rplI 50S ribosomal protein L9 in Aggregatibacter aphrophilus

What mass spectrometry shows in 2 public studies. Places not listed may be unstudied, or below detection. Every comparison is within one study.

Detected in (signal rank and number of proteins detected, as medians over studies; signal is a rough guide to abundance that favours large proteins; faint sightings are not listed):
- cultured cells | rank 130 of 1600 (1 study)

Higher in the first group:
- immortalized human gingival keratinocyte HGEK-16 cells | HK83 Δhcp vs wild-type HK83, both with A. actinomycetemcomitans JP2 | 17x (n=6)
- immortalized human gingival keratinocyte HGEK-16 cells | HK83 Δtle5 Δglh vs wild-type HK83, both with A. actinomycetemcomitans JP2 | 20x (n=6)